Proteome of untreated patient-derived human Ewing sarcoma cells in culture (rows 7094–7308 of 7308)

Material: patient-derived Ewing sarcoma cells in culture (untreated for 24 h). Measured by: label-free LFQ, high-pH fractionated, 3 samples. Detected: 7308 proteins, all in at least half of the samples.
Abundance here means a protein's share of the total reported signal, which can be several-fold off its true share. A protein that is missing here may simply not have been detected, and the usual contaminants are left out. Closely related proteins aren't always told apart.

Cerebellar degeneration-related protein 2 (CDR2): 0.63 ppm, seen in 2 of 3; Exonuclease 1 (EXO1): 0.63 ppm, seen in 2 of 3; Phospholipid-transporting ATPase IH (ATP11A): 0.63 ppm, seen in 2 of 3; Protein-associating with the carboxyl-terminal domain of ezrin (SCYL3): 0.63 ppm; Kelch repeat and BTB domain-containing protein 4 (KBTBD4): 0.63 ppm, seen in 2 of 3; Roundabout homolog 1 (ROBO1): 0.63 ppm, seen in 2 of 3; Centrosome and spindle pole-associated protein 1 (CSPP1): 0.63 ppm, seen in 2 of 3; Galactose mutarotase (GALM): 0.63 ppm, seen in 2 of 3; Protein LBH (LBH): 0.62 ppm.
Josephin-2 (JOSD2): 0.61 ppm, seen in 2 of 3; Matrix metalloproteinase-15 (MMP15): 0.61 ppm, seen in 2 of 3; Diphosphoinositol polyphosphate phosphohydrolase 3-beta (NUDT11/NUDT10): 0.61 ppm, seen in 2 of 3; BLOC-2 complex member HPS6 (HPS6): 0.6 ppm; Histone-lysine N-methyltransferase, H3 lysine-36 specific (NSD1): 0.6 ppm, seen in 2 of 3; Retinol-binding protein 1 (RBP1): 0.6 ppm; Procollagen C-endopeptidase enhancer 1 (PCOLCE): 0.59 ppm; Long-chain fatty acid transport protein 1 (SLC27A1): 0.59 ppm, seen in 2 of 3; Uncharacterized protein ZSWIM9 (ZSWIM9): 0.59 ppm, seen in 2 of 3.
Bifunctional peptidase and (3S)-lysyl hydroxylase JMJD7 (JMJD7): 0.59 ppm, seen in 2 of 3; Hyccin 2 (HYCC2): 0.59 ppm, seen in 2 of 3; Extracellular serine/threonine protein kinase FAM20C (FAM20C): 0.59 ppm, seen in 2 of 3; Chondroitin sulfate proteoglycan 5 (CSPG5): 0.59 ppm, seen in 2 of 3; High affinity cAMP-specific and IBMX-insensitive 3',5'-cyclic phosphodiesterase 8A (PDE8A): 0.59 ppm, seen in 2 of 3; Active regulator of SIRT1 (RPS19BP1): 0.58 ppm, seen in 2 of 3; Fos-related antigen 2 (FOSL2): 0.58 ppm, seen in 2 of 3; Collagen alpha-2(VI) chain (COL6A2): 0.58 ppm, seen in 2 of 3; Ral GTPase-activating protein subunit alpha-2 (RALGAPA2): 0.58 ppm, seen in 2 of 3.
E3 ubiquitin-protein ligase Jade-2 (JADE2): 0.57 ppm, seen in 2 of 3; A0A1P0AZG4: 0.56 ppm; WD repeat-containing protein 20 (WDR20): 0.56 ppm, seen in 2 of 3; Mitogen-activated protein kinase 6 (MAPK6): 0.56 ppm, seen in 2 of 3; Protein Jade-1 (JADE1): 0.55 ppm, seen in 2 of 3; Proprotein convertase subtilisin/kexin type 9 (PCSK9): 0.55 ppm; Ras-related protein Rab-6D (RAB6D): 0.55 ppm, seen in 2 of 3; Ribosomal protein S6 kinase alpha-2 (RPS6KA2): 0.55 ppm, seen in 2 of 3; Eukaryotic translation initiation factor 2-alpha kinase 3 (EIF2AK3): 0.54 ppm, seen in 2 of 3.
G patch domain and ankyrin repeat-containing protein 1 (GPANK1): 0.54 ppm, seen in 2 of 3; EF-hand calcium-binding domain-containing protein 7 (EFCAB7): 0.54 ppm, seen in 2 of 3; Pseudouridylate synthase RPUSD4, mitochondrial (RPUSD4): 0.54 ppm; Programmed cell death protein 2 (PDCD2): 0.53 ppm, seen in 2 of 3; Protocadherin alpha-1 (PCDHA1): 0.53 ppm; Nucleic acid dioxygenase ALKBH1 (ALKBH1): 0.52 ppm; Phosphatidylcholine:ceramide cholinephosphotransferase 2 (SGMS2): 0.52 ppm, seen in 2 of 3; Selenoprotein W (SELENOW): 0.52 ppm, seen in 2 of 3; Sorting nexin-16 (SNX16): 0.52 ppm.
Methylmalonic aciduria type A protein, mitochondrial (MMAA): 0.52 ppm; Zinc finger protein 286A (ZNF286A): 0.52 ppm; Pleckstrin homology domain-containing family O member 1 (PLEKHO1): 0.52 ppm, seen in 2 of 3; Mitoguardin 2 (MIGA2): 0.52 ppm; Chloride intracellular channel protein 2 (CLIC2): 0.52 ppm, seen in 2 of 3; Pre-mRNA-splicing factor CWC25 homolog (CWC25): 0.51 ppm, seen in 2 of 3; Ubiquitin thioesterase OTU1 (YOD1): 0.51 ppm, seen in 2 of 3; Serine/threonine-protein kinase Nek2 (NEK2): 0.51 ppm; Band 4.1-like protein 1 (EPB41L1): 0.51 ppm, seen in 2 of 3.
Transcription factor AP-2-beta (TFAP2B): 0.51 ppm, seen in 2 of 3; Nocturnin (NOCT): 0.5 ppm, seen in 2 of 3; Somatomedin-B and thrombospondin type-1 domain-containing protein (SBSPON): 0.5 ppm, seen in 2 of 3; Probable RNA-binding protein 23 (RBM23): 0.5 ppm, seen in 2 of 3; Eukaryotic translation initiation factor 5A-2 (EIF5A2): 0.5 ppm; Golgi reassembly-stacking protein 1 (GORASP1): 0.49 ppm, seen in 2 of 3; Transmembrane ascorbate-dependent reductase CYB561 (CYB561): 0.49 ppm, seen in 2 of 3; Heparan-sulfate 6-O-sulfotransferase 1 (HS6ST1): 0.49 ppm, seen in 2 of 3; RUN and SH3 domain containing 1 (RUSC1): 0.47 ppm, seen in 2 of 3.
Myelin transcription factor 1 (MYT1): 0.47 ppm, seen in 2 of 3; Inhibitor of growth protein 3 (ING3): 0.47 ppm, seen in 2 of 3; Protein HEG homolog 1 (HEG1): 0.47 ppm, seen in 2 of 3; Splicing regulator RBM11 (RBM11): 0.47 ppm, seen in 2 of 3; Thioredoxin domain-containing protein 11 (TXNDC11): 0.47 ppm, seen in 2 of 3; E3 ubiquitin-protein ligase CBL-B (CBLB): 0.47 ppm, seen in 2 of 3; Protection of telomeres protein 1 (POT1): 0.46 ppm, seen in 2 of 3; B-cell CLL/lymphoma 7 protein family member B (BCL7B): 0.46 ppm; Sphingosine-1-phosphate phosphatase 1 (SGPP1): 0.46 ppm, seen in 2 of 3.
E3 ubiquitin-protein ligase makorin-1 (MKRN1): 0.46 ppm; Ras-related protein Rab-36 (RAB36): 0.46 ppm, seen in 2 of 3; Myocyte-specific enhancer factor 2A (MEF2A): 0.45 ppm, seen in 2 of 3; La-related protein 1B (LARP1B): 0.45 ppm, seen in 2 of 3; Golgin-45 (BLZF1): 0.45 ppm; CTD nuclear envelope phosphatase 1 (CTDNEP1): 0.44 ppm, seen in 2 of 3; Chromodomain-helicase-DNA-binding protein 1-like (CHD1L): 0.44 ppm; Pleckstrin homology domain-containing family G member 3 (PLEKHG3): 0.44 ppm, seen in 2 of 3; Obscurin-like protein 1 (OBSL1): 0.44 ppm.
Tubulin epsilon chain (TUBE1): 0.43 ppm, seen in 2 of 3; Chondroitin sulfate N-acetylgalactosaminyltransferase 2 (CSGALNACT2): 0.43 ppm, seen in 2 of 3; Band 4.1-like protein 4A (EPB41L4A): 0.43 ppm, seen in 2 of 3; Caspase-10 (CASP10): 0.43 ppm, seen in 2 of 3; Protein-lysine 6-oxidase (LOX): 0.42 ppm, seen in 2 of 3; S phase cyclin A-associated protein in the endoplasmic reticulum (SCAPER): 0.42 ppm, seen in 2 of 3; Two pore channel protein 1 (TPCN1): 0.42 ppm, seen in 2 of 3; tRNA-specific adenosine deaminase 1 (ADAT1): 0.42 ppm, seen in 2 of 3; Transcription elongation factor A N-terminal and central domain-containing protein 2 (TCEANC2): 0.42 ppm, seen in 2 of 3.
Septin-6 (SEPTIN6): 0.41 ppm, seen in 2 of 3; Membrane protein FAM174B (FAM174B): 0.41 ppm; LysM and putative peptidoglycan-binding domain-containing protein 1 (LYSMD1): 0.41 ppm, seen in 2 of 3; Dystrobrevin beta (DTNB): 0.4 ppm, seen in 2 of 3; 5' exonuclease Apollo (DCLRE1B): 0.4 ppm, seen in 2 of 3; Anaphase-promoting complex subunit 13 (ANAPC13): 0.4 ppm, seen in 2 of 3; AFG2-interacting ribosome maturation factor (AIRIM): 0.39 ppm, seen in 2 of 3; Glycerol kinase 5 (GK5): 0.39 ppm, seen in 2 of 3; Tubulin epsilon and delta complex protein 1 (TEDC1): 0.38 ppm, seen in 2 of 3.
Ubiquitin carboxyl-terminal hydrolase MINDY-1 (MINDY1): 0.38 ppm, seen in 2 of 3; PABIR family member 2 (PABIR2): 0.38 ppm, seen in 2 of 3; Ankyrin repeat and BTB/POZ domain-containing protein 2 (ABTB2): 0.38 ppm, seen in 2 of 3; Protein WWC3 (WWC3): 0.38 ppm, seen in 2 of 3; U11/U12 small nuclear ribonucleoprotein 48 kDa protein (SNRNP48): 0.38 ppm, seen in 2 of 3; Succinate dehydrogenase assembly factor 4, mitochondrial (SDHAF4): 0.38 ppm, seen in 2 of 3; TBC1 domain family member 20 (TBC1D20): 0.38 ppm, seen in 2 of 3; rRNA N(6)-adenosine-methyltransferase ZCCHC4 (ZCCHC4): 0.37 ppm, seen in 2 of 3; Receptor-type tyrosine-protein phosphatase beta (PTPRB): 0.37 ppm, seen in 2 of 3.
Serine/threonine-protein kinase N3 (PKN3): 0.37 ppm, seen in 2 of 3; AP-4 complex subunit sigma-1 (AP4S1): 0.37 ppm, seen in 2 of 3; Bcl-2-like protein 1 (BCL2L1): 0.37 ppm, seen in 2 of 3; Testis-specific Y-encoded-like protein 1 (TSPYL1): 0.36 ppm; Sorting nexin-14 (SNX14): 0.36 ppm, seen in 2 of 3; Guanine nucleotide-binding protein subunit alpha-12 (GNA12): 0.35 ppm; E3 ubiquitin-protein ligase TRAF7 (TRAF7): 0.35 ppm, seen in 2 of 3; Enhancer of polycomb homolog 1 (EPC1): 0.35 ppm, seen in 2 of 3; Rho guanine nucleotide exchange factor 5 (ARHGEF5): 0.35 ppm, seen in 2 of 3.
NAC-alpha domain-containing protein 1 (NACAD): 0.35 ppm, seen in 2 of 3; E3 ubiquitin-protein ligase RNF146 (RNF146): 0.35 ppm, seen in 2 of 3; Uncharacterized protein C5orf34 (C5orf34): 0.35 ppm, seen in 2 of 3; LLGL scribble cell polarity complex component 2 (LLGL2): 0.34 ppm, seen in 2 of 3; Retinaldehyde dehydrogenase 3 (ALDH1A3): 0.34 ppm, seen in 2 of 3; Sestrin-1 (SESN1): 0.34 ppm, seen in 2 of 3; Rho GTPase-activating protein 24 (ARHGAP24): 0.34 ppm, seen in 2 of 3; EEF1A lysine methyltransferase 2 (EEF1AKMT2): 0.34 ppm, seen in 2 of 3; F-box only protein 4 (FBXO4): 0.34 ppm, seen in 2 of 3.
RecQ-mediated genome instability protein 2 (RMI2): 0.33 ppm, seen in 2 of 3; Methyltransferase-like protein 22 (METTL22): 0.32 ppm, seen in 2 of 3; Folliculin-interacting protein 1 (FNIP1): 0.32 ppm, seen in 2 of 3; FERM domain-containing protein 6 (FRMD6): 0.32 ppm, seen in 2 of 3; DNA repair protein complementing XP-A cells (XPA): 0.31 ppm, seen in 2 of 3; Metal regulatory transcription factor 1 (MTF1): 0.31 ppm; Serine/threonine-protein phosphatase 2A 56 kDa regulatory subunit beta isoform (PPP2R5B): 0.31 ppm, seen in 2 of 3; Protein Tob2 (TOB2): 0.3 ppm; Calcium and integrin-binding protein 1 (CIB1): 0.29 ppm.
E3 ubiquitin ligase RNF121 (RNF121): 0.29 ppm; IQ motif and SEC7 domain-containing protein 1 (IQSEC1): 0.29 ppm, seen in 2 of 3; Zinc finger protein with KRAB and SCAN domains 4 (ZKSCAN4): 0.29 ppm, seen in 2 of 3; Protein-tyrosine kinase 2-beta (PTK2B): 0.29 ppm, seen in 2 of 3; Ubiquitin-like-conjugating enzyme ATG10 (ATG10): 0.29 ppm, seen in 2 of 3; E3 ubiquitin-protein ligase RAD18 (RAD18): 0.28 ppm, seen in 2 of 3; Zinc finger MYND domain-containing protein 11 (ZMYND11): 0.27 ppm, seen in 2 of 3; Store-operated calcium entry-associated regulatory factor (SARAF): 0.27 ppm, seen in 2 of 3; Protein FRA10AC1 (FRA10AC1): 0.27 ppm, seen in 2 of 3.
Protein FAM107B (FAM107B): 0.27 ppm; Complement factor H (CFH): 0.26 ppm, seen in 2 of 3; Two pore channel protein 2 (TPCN2): 0.26 ppm, seen in 2 of 3; Inositol hexakisphosphate and diphosphoinositol-pentakisphosphate kinase 1 (PPIP5K1): 0.26 ppm; CD302 antigen (CD302): 0.26 ppm, seen in 2 of 3; PAXIP1-associated glutamate-rich protein 1 (PAGR1): 0.26 ppm, seen in 2 of 3; Homeobox protein Hox-B13 (HOXB13): 0.25 ppm, seen in 2 of 3; Protein O-glucosyltransferase 2 (POGLUT2): 0.25 ppm, seen in 2 of 3; Zinc finger protein 668 (ZNF668): 0.25 ppm, seen in 2 of 3.
SH3 and multiple ankyrin repeat domains protein 1 (SHANK1): 0.24 ppm, seen in 2 of 3; Serologically defined colon cancer antigen 8 (SDCCAG8): 0.23 ppm, seen in 2 of 3; Molybdate-anion transporter (MFSD5): 0.23 ppm, seen in 2 of 3; KN motif and ankyrin repeat domain-containing protein 3 (KANK3): 0.22 ppm, seen in 2 of 3; E3 ubiquitin-protein ligase rififylin (RFFL): 0.22 ppm, seen in 2 of 3; Anoctamin-8 (ANO8): 0.22 ppm, seen in 2 of 3; Fanconi anemia group B protein (FANCB): 0.22 ppm, seen in 2 of 3; Solute carrier family 45 member 4 (SLC45A4): 0.21 ppm, seen in 2 of 3; Actin-binding LIM protein 1 (ABLIM1): 0.21 ppm, seen in 2 of 3.
Sorting nexin-21 (SNX21): 0.2 ppm; Homeobox protein Hox-D8 (HOXD8): 0.2 ppm; Inhibitor of growth protein 1 (ING1): 0.2 ppm, seen in 2 of 3; Uncharacterized protein NKAPD1 (NKAPD1): 0.2 ppm, seen in 2 of 3; E3 ubiquitin-protein ligase RNF10 (RNF10): 0.19 ppm, seen in 2 of 3; Serine/threonine-protein phosphatase 2A regulatory subunit B'' subunit alpha (PPP2R3A): 0.19 ppm, seen in 2 of 3; Phenazine biosynthesis-like domain-containing protein (PBLD): 0.19 ppm, seen in 2 of 3; Sodium/hydrogen exchanger 9B2 (SLC9B2): 0.18 ppm, seen in 2 of 3; Metallo-beta-lactamase domain-containing protein 1 (MBLAC1): 0.18 ppm, seen in 2 of 3.
Myotubularin-related protein 10 (MTMR10): 0.17 ppm; Ubiquitin carboxyl-terminal hydrolase 37 (USP37): 0.17 ppm, seen in 2 of 3; Coiled-coil domain-containing protein 77 (CCDC77): 0.16 ppm, seen in 2 of 3; NF-X1-type zinc finger protein NFXL1 (NFXL1): 0.16 ppm, seen in 2 of 3; Protein TMEPAI (PMEPA1): 0.16 ppm, seen in 2 of 3; PCNA-interacting partner (PARPBP): 0.15 ppm, seen in 2 of 3; Nuclear envelope phosphatase-regulatory subunit 1 (CNEP1R1): 0.15 ppm, seen in 2 of 3; 3',5'-cyclic-AMP phosphodiesterase 4B (PDE4B): 0.14 ppm, seen in 2 of 3; Small vasohibin-binding protein (SVBP): 0.14 ppm, seen in 2 of 3.
Ankyrin repeat domain-containing protein 10 (ANKRD10): 0.13 ppm, seen in 2 of 3; SIN3-HDAC complex-associated factor (SINHCAF): 0.13 ppm, seen in 2 of 3; Zinc finger CCHC domain-containing protein 14 (ZCCHC14): 0.13 ppm, seen in 2 of 3; tRNA wybutosine-synthesizing protein 2 homolog (TRMT12): 0.13 ppm, seen in 2 of 3; Alpha-protein kinase 1 (ALPK1): 0.13 ppm, seen in 2 of 3; DIS3-like exonuclease 1 (DIS3L): 0.12 ppm, seen in 2 of 3; TGF-beta-activated kinase 1 and MAP3K7-binding protein 3 (TAB3): 0.11 ppm, seen in 2 of 3; Protein AF-10 (MLLT10): 0.11 ppm, seen in 2 of 3; ATP-dependent RNA helicase DDX25 (DDX25): 0.1 ppm, seen in 2 of 3.
Zinc finger protein 8 (ZNF8): 0.099 ppm, seen in 2 of 3; Probable C-mannosyltransferase DPY19L4 (DPY19L4): 0.098 ppm, seen in 2 of 3; Ectonucleoside triphosphate diphosphohydrolase 7 (ENTPD7): 0.095 ppm, seen in 2 of 3; Transmembrane and coiled-coil domains protein 1 (TMCC1): 0.094 ppm, seen in 2 of 3; Latent transforming growth factor beta binding protein 3 (LTBP3): 0.085 ppm, seen in 2 of 3; Zinc finger and BTB domain-containing protein 41 (ZBTB41): 0.085 ppm, seen in 2 of 3; Coiled-coil domain-containing protein 18 (CCDC18): 0.082 ppm, seen in 2 of 3; Ubiquitin-like modifier-activating enzyme 7 (UBA7): 0.076 ppm, seen in 2 of 3; Pre-mRNA-processing factor 40 homolog B (PRPF40B): 0.068 ppm, seen in 2 of 3.
Plasminogen activator inhibitor 2 (SERPINB2): 0.067 ppm, seen in 2 of 3; DNA endonuclease RBBP8 (RBBP8): 0.064 ppm, seen in 2 of 3; Uncharacterized protein KIAA0232 (KIAA0232): 0.062 ppm, seen in 2 of 3; Calcium channel flower homolog (CACFD1): 0.056 ppm, seen in 2 of 3; Breast carcinoma-amplified sequence 4 (BCAS4): 0.055 ppm, seen in 2 of 3; Basement membrane-specific heparan sulfate proteoglycan core protein (HSPG2): 0.047 ppm, seen in 2 of 3; Probable thioesterase PNKD (PNKD): 0.045 ppm, seen in 2 of 3; Zinc finger protein 507 (ZNF507): 0.042 ppm, seen in 2 of 3; Islet cell autoantigen 1-like protein (ICA1L): 0.036 ppm, seen in 2 of 3.
3'-5' RNA nuclease TATDN2 (TATDN2): 0.033 ppm, seen in 2 of 3; Small integral membrane protein 8 (SMIM8): 0.033 ppm, seen in 2 of 3; Caspase recruitment domain-containing protein 8 (CARD8): 0.022 ppm, seen in 2 of 3; Inactive histone-lysine N-methyltransferase 2E (KMT2E): 0.021 ppm, seen in 2 of 3; Melanophilin (MLPH): 0.021 ppm, seen in 2 of 3; Arf-GAP with coiled-coil, ANK repeat and PH domain-containing protein 3 (ACAP3): 0.017 ppm, seen in 2 of 3; Ectodysplasin-A receptor-associated adapter protein (EDARADD): 0.013 ppm, seen in 2 of 3; SH3 domain-binding protein 1 (SH3BP1): 0.0086 ppm, seen in 2 of 3.